== LOC103646784 – Natterin-4, Zea mays [A0A1D6EEX1] ==

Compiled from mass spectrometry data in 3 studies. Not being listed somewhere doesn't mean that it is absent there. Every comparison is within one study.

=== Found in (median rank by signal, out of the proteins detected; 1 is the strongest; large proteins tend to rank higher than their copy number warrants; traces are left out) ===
leaf | no. 380 of 1500 (1 study)

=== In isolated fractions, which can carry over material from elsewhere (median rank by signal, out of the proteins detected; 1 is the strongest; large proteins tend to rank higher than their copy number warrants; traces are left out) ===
leaf, depleted of abundant proteins | no. 620 of 2100 (1 study)

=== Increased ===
water stress vs well-watered, in leaves of drought-sensitive popcorn inbred line L61 (Zea mays var. everta): quantified only in sensitive stressed (n=3)

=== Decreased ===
drought (10 days) vs well-watered, in inbred B73, in RuBisCO-depleted leaf extracts of maize inbred B73: 3.1× (n=3)
PEG osmotic stress vs control in tolerant line, in leaves of popcorn maize seedlings of the osmotic-tolerant inbred line 1824-2: quantified only in Tolerant control (n=3)
PEG osmotic stress vs control in sensitive line, in leaves of popcorn maize seedlings of the osmotic-sensitive inbred line 1877-3: quantified only in Sensitive control (n=3)